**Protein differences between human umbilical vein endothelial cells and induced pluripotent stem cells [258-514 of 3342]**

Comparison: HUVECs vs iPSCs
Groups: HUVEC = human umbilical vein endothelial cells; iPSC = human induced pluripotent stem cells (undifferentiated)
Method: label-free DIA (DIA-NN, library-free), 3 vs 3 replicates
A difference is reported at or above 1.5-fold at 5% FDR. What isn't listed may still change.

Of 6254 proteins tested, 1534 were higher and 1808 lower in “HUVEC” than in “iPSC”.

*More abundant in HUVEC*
TANC1, Protein TANC1; 20×
TMSB10, Thymosin beta-10; 20×
PRXL2C, Peroxiredoxin-like 2C; 19×
RIGI, Antiviral innate immune response receptor RIG-I; 19×
CD55, Complement decay-accelerating factor; 19×
TSC22D4, TSC22 domain family protein 4; 18×
GSTO1, Glutathione S-transferase omega-1; 18×
HPCAL1, Hippocalcin-like protein 1; 18×
PTX3, Pentraxin-related protein PTX3; 18×
DPP4, Dipeptidyl peptidase 4; 17×
CFL2, Cofilin-2; 17×
SULT1A3/SULT1A4, Sulfotransferase 1A3; 17×
ZYX, Zyxin; 17×
ELAPOR2, Endosome/lysosome-associated apoptosis and autophagy regulator family member 2; 17×
SMPD1, Sphingomyelin phosphodiesterase; 17×
EHD1, EH domain-containing protein 1; 17×
LMNA, Prelamin-A/C; 17×
L3HYPDH, Trans-3-hydroxy-L-proline dehydratase; 17×
KCNAB2, Voltage-gated potassium channel subunit beta-2; 17×
DNASE1L1, Deoxyribonuclease-1-like 1; 17×
PTGR3, Prostaglandin reductase 3; 16×
DOCK9, Dedicator of cytokinesis protein 9; 16×
NMI, N-myc-interactor; 16×
ADAM9, Disintegrin and metalloproteinase domain-containing protein 9; 16×
MYOF, Myoferlin; 16×
PARP9, Protein mono-ADP-ribosyltransferase PARP9; 16×
CCDC50, Coiled-coil domain-containing protein 50; 16×
SMTN, Smoothelin; 15×
GALNT4, Polypeptide N-acetylgalactosaminyltransferase 4; 15×
CST3, Cystatin-C; 15×
SH3KBP1, SH3 domain-containing kinase-binding protein 1; 15×
TIMP2, Metalloproteinase inhibitor 2; 15×
EPB41L3, Band 4.1-like protein 3; 15×
PARVA, Alpha-parvin; 15×
SLFN5, Schlafen family member 5; 15×
CTSB, Cathepsin B; 15×
RAB22A, Ras-related protein Rab-22A; 14×
CHCHD2, Coiled-coil-helix-coiled-coil-helix domain-containing protein 2; 14×
PPM1F, Protein phosphatase 1F; 14×
GPNMB, Transmembrane glycoprotein NMB; 14×
ANXA3, Annexin A3; 14×
SPARC, SPARC; 14×
PVR, Poliovirus receptor; 14×
HLA-B, HLA class I histocompatibility antigen, B alpha chain; 14×
IKBIP, Inhibitor of nuclear factor kappa-B kinase-interacting protein; 14×
TRAM2, Translocating chain-associated membrane protein 2; 14×
SGSH, N-sulphoglucosamine sulphohydrolase; 13×
GNPDA2, Glucosamine-6-phosphate deaminase 2; 13×
SERPINB6, Serpin B6; 13×
PNPO, Pyridoxine-5'-phosphate oxidase; 13×
EHD4, EH domain-containing protein 4; 13×
GALNT6, Polypeptide N-acetylgalactosaminyltransferase 6; 13×
RCN3, Reticulocalbin-3; 13×
PAPSS2, Bifunctional 3'-phosphoadenosine 5'-phosphosulfate synthase 2; 13×
AHNAK2, Protein AHNAK2; 13×
BAG3, BAG family molecular chaperone regulator 3; 13×
UAP1, UDP-N-acetylhexosamine pyrophosphorylase; 13×
LPCAT2, Lysophosphatidylcholine acyltransferase 2; 13×
MGST2, Microsomal glutathione S-transferase 2; 12×
ARRB1, Beta-arrestin-1; 12×
GSTT2/GSTT2B, Glutathione S-transferase theta-2; 12×
FGD5, FYVE, RhoGEF and PH domain-containing protein 5; 12×
CYRIA, CYFIP-related Rac1 interactor A; 12×
DES, Desmin; 12×

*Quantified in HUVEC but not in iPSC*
OAS1, 2'-5'-oligoadenylate synthase 1; 3/3 replicates
ARHGEF28, Rho guanine nucleotide exchange factor 28; 3/3 replicates
TNFAIP8L3, Tumor necrosis factor alpha-induced protein 8-like protein 3; 3/3 replicates
CD274, Programmed cell death 1 ligand 1; 3/3 replicates
RHOJ, Rho-related GTP-binding protein RhoJ; 3/3 replicates
INPP5D, Phosphatidylinositol 3,4,5-trisphosphate 5-phosphatase 1; 3/3 replicates
SRPX, Sushi repeat-containing protein SRPX; 3/3 replicates
ORAI1, Calcium release-activated calcium channel protein 1; 3/3 replicates
LRRC32, Transforming growth factor beta activator LRRC32; 3/3 replicates
IGFBP4, Insulin-like growth factor-binding protein 4; 3/3 replicates
IFI44, Interferon-induced protein 44; 3/3 replicates
LYVE1, Lymphatic vessel endothelial hyaluronic acid receptor 1; 3/3 replicates
CCRL2, C-C chemokine receptor-like 2; 3/3 replicates
TRPV2, Transient receptor potential cation channel subfamily V member 2; 3/3 replicates
TRADD, Tumor necrosis factor receptor type 1-associated DEATH domain protein; 3/3 replicates
TM6SF1, Transmembrane 6 superfamily member 1; 3/3 replicates
CARD6, Caspase recruitment domain-containing protein 6; 3/3 replicates
PLSCR4, Phospholipid scramblase 4; 3/3 replicates
TCF4, Transcription factor 4; 3/3 replicates
CDKN1A, Cyclin-dependent kinase inhibitor 1; 3/3 replicates
IRF9, Interferon regulatory factor 9; 3/3 replicates
RIN2, Ras and Rab interactor 2; 3/3 replicates
FBXL8, F-box/LRR-repeat protein 8; 3/3 replicates
GPRC5A, Retinoic acid-induced protein 3; 3/3 replicates
CALHM5, Calcium homeostasis modulator protein 5; 3/3 replicates
ENTPD1, Ectonucleoside triphosphate diphosphohydrolase 1; 3/3 replicates
SPOCK1, Testican-1; 3/3 replicates
TNS2, Tensin-2; 3/3 replicates
WIPF1, WAS/WASL-interacting protein family member 1; 3/3 replicates
MTSS1, Protein MTSS 1; 3/3 replicates
PLVAP, Plasmalemma vesicle-associated protein; 3/3 replicates
CERCAM, Inactive glycosyltransferase 25 family member 3; 3/3 replicates
KANK3, KN motif and ankyrin repeat domain-containing protein 3; 3/3 replicates
TYK2, Non-receptor tyrosine-protein kinase TYK2; 3/3 replicates
PLA2G4C, Cytosolic phospholipase A2 gamma; 3/3 replicates
GMPR, GMP reductase 1; 3/3 replicates
BMX, Cytoplasmic tyrosine-protein kinase BMX; 3/3 replicates
BTN3A3, Butyrophilin subfamily 3 member A3; 3/3 replicates
THBD, Thrombomodulin; 3/3 replicates
SMURF2, E3 ubiquitin-protein ligase SMURF2; 3/3 replicates
BMPR2, Bone morphogenetic protein receptor type-2; 3/3 replicates
MT2A, Metallothionein-2; 3/3 replicates
NFIC, Nuclear factor 1 C-type; 3/3 replicates
SDSL, Serine dehydratase-like; 3/3 replicates
CRTC3, CREB-regulated transcription coactivator 3; 3/3 replicates
WWTR1, WW domain-containing transcription regulator protein 1; 3/3 replicates
PNMA2, Paraneoplastic antigen Ma2; 3/3 replicates
HYI, Putative hydroxypyruvate isomerase; 3/3 replicates
MZT2A, Mitotic-spindle organizing protein 2A; 3/3 replicates
NFIB/NFIA, Nuclear factor 1 B-type; 3/3 replicates
ADGRG1, Adhesion G-protein coupled receptor G1; 3/3 replicates
IL4R, Interleukin-4 receptor subunit alpha; 3/3 replicates
THSD4, Thrombospondin type-1 domain-containing protein 4; 3/3 replicates
MANSC1, MANSC domain-containing protein 1; 3/3 replicates
CABCOCO1, Ciliary-associated calcium-binding coiled-coil protein 1; 3/3 replicates
TACSTD2, Tumor-associated calcium signal transducer 2; 3/3 replicates
PDCD1LG2, Programmed cell death 1 ligand 2; 3/3 replicates
IFI44L, Interferon-induced protein 44-like; 3/3 replicates
EPHA5, Ephrin type-A receptor 5; 3/3 replicates
GASK1B, Golgi-associated kinase 1B; 3/3 replicates
TFPI2, Tissue factor pathway inhibitor 2; 3/3 replicates
GIMAP2, GTPase IMAP family member 2; 3/3 replicates
GRK5, G protein-coupled receptor kinase 5; 3/3 replicates
SULF2, Extracellular sulfatase Sulf-2; 3/3 replicates
HGSNAT, Heparan-alpha-glucosaminide N-acetyltransferase; 3/3 replicates

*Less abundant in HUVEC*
TMT1A, Thiol S-methyltransferase TMT1A; 13×
EPAS1, Endothelial PAS domain-containing protein 1; 13×
TRIM24, Transcription intermediary factor 1-alpha; 12×
PARP1, Poly [ADP-ribose] polymerase 1; 12×
ING5, Inhibitor of growth protein 5; 12×
FANCI, Fanconi anemia group I protein; 12×
SLC39A14, Metal cation symporter ZIP14; 12×
TPX2, Targeting protein for Xklp2; 12×
BRWD1, Bromodomain and WD repeat-containing protein 1; 11×
SLC16A1, Monocarboxylate transporter 1; 11×
KRT19, Keratin, type I cytoskeletal 19; 11×
H2AZ1/H2AZ2, Histone H2A.Z; 11×
UTP11, Probable U3 small nucleolar RNA-associated protein 11; 11×
ARID1A, AT-rich interactive domain-containing protein 1A; 11×
MCM6, DNA replication licensing factor MCM6; 11×
SMARCA4, SWI/SNF-related matrix-associated actin-dependent regulator of chromatin subfamily A member 4; 11×
FGF2, Fibroblast growth factor 2; 11×
GPATCH4, G patch domain-containing protein 4; 11×
H2BC20P/H2BC19P, Putative histone H2B type 2-C; 10×
CTCF, Transcriptional repressor CTCF; 10×
PRPF38A, Pre-mRNA-splicing factor 38A; 10×
MCM2, DNA replication licensing factor MCM2; 10×
ARID2, AT-rich interactive domain-containing protein 2; 10×
PDS5B, Sister chromatid cohesion protein PDS5 homolog B; 10×
CCNB1, G2/mitotic-specific cyclin-B1; 10×
INCENP, Inner centromere protein; 10×
MCM7, DNA replication licensing factor MCM7; 9.9×
KDM1A, Lysine-specific histone demethylase 1A; 9.9×
ORC3, Origin recognition complex subunit 3; 9.8×
CYP27A1, Sterol 26-hydroxylase, mitochondrial; 9.8×
ZMYND8, MYND-type zinc finger-containing chromatin reader ZMYND8; 9.7×
RBPJ, Recombining binding protein suppressor of hairless; 9.7×
AURKA, Aurora kinase A; 9.6×
CBX5, Chromobox protein homolog 5; 9.6×
CMSS1, Protein CMSS1; 9.5×
MCM4, DNA replication licensing factor MCM4; 9.4×
CBX2, Chromobox protein homolog 2; 9.2×
PBRM1, Protein polybromo-1; 9.1×
MEX3A, RNA-binding protein MEX3A; 9.1×
GRAMD1B/GRAMD1A, Protein Aster-B; 9.1×
SIN3A, Paired amphipathic helix protein Sin3a; 9.1×
PPHLN1, Periphilin-1; 9×
MCM5, DNA replication licensing factor MCM5; 8.9×
UTP23, rRNA-processing protein UTP23 homolog; 8.9×
KLHL7, Kelch-like protein 7; 8.9×
NTAQ1, Protein N-terminal glutamine amidohydrolase; 8.9×
MCM3, DNA replication licensing factor MCM3; 8.8×
MANBA, Beta-mannosidase; 8.8×
STAG2, Cohesin subunit SA-2; 8.7×
MEST, Mesoderm-specific transcript homolog protein; 8.7×
BAZ2A, Bromodomain adjacent to zinc finger domain protein 2A; 8.7×
WDHD1, WD repeat and HMG-box DNA-binding protein 1; 8.6×
CBS, Cystathionine beta-synthase; 8.5×
BPTF, Nucleosome-remodeling factor subunit BPTF; 8.5×
DDX18, ATP-dependent RNA helicase DDX18; 8.5×
FADS1, Acyl-CoA (8-3)-desaturase; 8.4×
ICE1, Little elongation complex subunit 1; 8.3×
EED, Polycomb protein EED; 8.3×
PTCD1, Pentatricopeptide repeat-containing protein 1, mitochondrial; 8.3×
MDC1, Mediator of DNA damage checkpoint protein 1; 8.2×
BRD7, Bromodomain-containing protein 7; 8.2×
HMGCS1, Hydroxymethylglutaryl-CoA synthase, cytoplasmic; 8.2×
GULP1, PTB domain-containing engulfment adapter protein 1; 8.2×
RFC3, Replication factor C subunit 3; 8.2×

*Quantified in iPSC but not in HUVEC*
PRSS8, Prostasin; 3/3 replicates
LLGL2, LLGL scribble cell polarity complex component 2; 3/3 replicates
VCAN, Versican core protein; 3/3 replicates
CENPVL3, Centromere protein V-like protein 3; 3/3 replicates
GDAP1, Ganglioside-induced differentiation-associated protein 1; 3/3 replicates
POU5F1, POU domain, class 5, transcription factor 1; 3/3 replicates
TFCP2L1, Transcription factor CP2-like protein 1; 3/3 replicates
MAP7, Ensconsin; 3/3 replicates
SORL1, Sortilin-related receptor; 3/3 replicates
SPINT1, Kunitz-type protease inhibitor 1; 3/3 replicates
CDH3, Cadherin-3; 3/3 replicates
CARMIL1, F-actin-uncapping protein LRRC16A; 3/3 replicates
GYG2, Glycogenin-2; 3/3 replicates
PKMYT1, Membrane-associated tyrosine- and threonine-specific cdc2-inhibitory kinase; 3/3 replicates
MTARC1, Mitochondrial amidoxime-reducing component 1; 3/3 replicates
LARGE2, Xylosyl- and glucuronyltransferase LARGE2; 3/3 replicates
SYNGR1, Synaptogyrin-1; 3/3 replicates
UGT3A2, UDP-glucuronosyltransferase 3A2; 3/3 replicates
PAK1, Serine/threonine-protein kinase PAK 1; 3/3 replicates
PHC1, Polyhomeotic-like protein 1; 3/3 replicates
CYB5R2, NADH-cytochrome b5 reductase 2; 3/3 replicates
CORO2A, Coronin-2A; 3/3 replicates
SORBS1, Sorbin and SH3 domain-containing protein 1; 3/3 replicates
CNTN1, Contactin-1; 3/3 replicates
SCML2, Sex comb on midleg-like protein 2; 3/3 replicates
PRODH, Proline dehydrogenase 1, mitochondrial; 3/3 replicates
ADD2, Beta-adducin; 3/3 replicates
CD74, HLA class II histocompatibility antigen gamma chain; 3/3 replicates
CHD9/CHD8/CHD7, Chromodomain-helicase-DNA-binding protein 9; 3/3 replicates
SEMA6A, Semaphorin-6A; 3/3 replicates
SOX2, Transcription factor SOX-2; 3/3 replicates
LCK, Tyrosine-protein kinase Lck; 3/3 replicates
ATP8A1, Phospholipid-transporting ATPase IA; 3/3 replicates
TM7SF2, Delta(14)-sterol reductase TM7SF2; 3/3 replicates
GATM, Glycine amidinotransferase, mitochondrial; 3/3 replicates
ADNP2, Activity-dependent neuroprotector homeobox protein 2; 3/3 replicates
BRMS1, Breast cancer metastasis-suppressor 1; 3/3 replicates
LRATD2, Protein LRATD2; 3/3 replicates
BDH1, D-beta-hydroxybutyrate dehydrogenase, mitochondrial; 3/3 replicates
GPR143, G-protein coupled receptor 143; 3/3 replicates
PRDM14, PR domain zinc finger protein 14; 3/3 replicates
PLEKHA5, Pleckstrin homology domain-containing family A member 5; 3/3 replicates
SPECC1, Cytospin-B; 3/3 replicates
GRB7, Growth factor receptor-bound protein 7; 3/3 replicates
HSD11B2, 11-beta-hydroxysteroid dehydrogenase type 2; 3/3 replicates
MIS18BP1, Mis18-binding protein 1; 3/3 replicates
EPHX3, Epoxide hydrolase 3; 3/3 replicates
MIS18A, Protein Mis18-alpha; 3/3 replicates
ZNF770, Zinc finger protein 770; 3/3 replicates
LRRN1, Leucine-rich repeat neuronal protein 1; 3/3 replicates
PKP4, Plakophilin-4; 3/3 replicates
ZNF48, Zinc finger protein 48; 3/3 replicates
B3GNT7, UDP-GlcNAc:betaGal beta-1,3-N-acetylglucosaminyltransferase 7; 3/3 replicates
GDPD2, Glycerophosphoinositol inositolphosphodiesterase GDPD2; 3/3 replicates
ADGRL1, Adhesion G protein-coupled receptor L1; 3/3 replicates
ZNF581, Zinc finger protein 581; 3/3 replicates
KHDRBS2, KH domain-containing, RNA-binding, signal transduction-associated protein 2; 3/3 replicates
LSR, Lipolysis-stimulated lipoprotein receptor; 3/3 replicates
ASPM, Abnormal spindle-like microcephaly-associated protein; 3/3 replicates
ZNF219, Zinc finger protein 219; 3/3 replicates
IGLON5, IgLON family member 5; 3/3 replicates
TACC3, Transforming acidic coiled-coil-containing protein 3; 3/3 replicates
SHPRH, E3 ubiquitin-protein ligase SHPRH; 3/3 replicates
ANK2, Ankyrin-2; 3/3 replicates